## G2/mitotic-specific cyclin-B1 (Ccnb1) in Rattus norvegicus

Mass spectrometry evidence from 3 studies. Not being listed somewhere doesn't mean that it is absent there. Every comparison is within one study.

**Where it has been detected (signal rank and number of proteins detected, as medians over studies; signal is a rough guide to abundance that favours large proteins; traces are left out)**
INS-1 832/13 cells — #2100 of 3200 (1 study)
astrocytes — #2600 of 3700 (1 study)
heart primordium — #4600 of 7200 (1 study)